# Znf830 Zinc finger protein 830 in Rattus norvegicus

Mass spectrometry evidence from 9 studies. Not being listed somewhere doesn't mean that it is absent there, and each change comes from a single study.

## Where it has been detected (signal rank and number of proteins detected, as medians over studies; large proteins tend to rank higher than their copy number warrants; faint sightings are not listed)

* thymus — no. 1500 of 3800 (1 study)
* INS-1E cells — no. 2900 of 10000 (1 study)
* INS-1 832/13 cells — no. 2000 of 3200 (1 study)
* cultured neuronal cells — no. 3100 of 6300 (1 study)
* PC12 cells — no. 2500 of 3900 (1 study)
* INS-1 cells — no. 3000 of 5000 (1 study)
* heart primordium — no. 4400 of 7200 (1 study)
* primitive heart tube — no. 4600 of 7100 (1 study)
* neurointermediate lobe of pituitary — no. 5400 of 7800 (1 study)

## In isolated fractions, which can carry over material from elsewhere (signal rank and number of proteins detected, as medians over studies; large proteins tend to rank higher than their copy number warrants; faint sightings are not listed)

* INS-1E cells, nucleus — no. 1500 of 9300 (1 study)
* INS-1E cells, membranes — no. 1700 of 9300 (1 study)

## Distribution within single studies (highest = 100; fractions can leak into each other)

* fractions of INS-1E cells: nucleus 100, membranes 56, whole 30, cytoplasm 11

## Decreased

* ATG5 knockout vs wild type, in rat PC12 cells (total cell lysate): 1.6× (n=3)

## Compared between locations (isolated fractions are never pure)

* cytoplasm vs total lysate, in Rattus norvegicus INS-1E cells: 3.6× lower (n=3)
* membrane fraction vs total lysate, in Rattus norvegicus INS-1E cells: 1.5× higher (n=3)
* nucleus vs total lysate, in Rattus norvegicus INS-1E cells: 3.1× higher (n=3)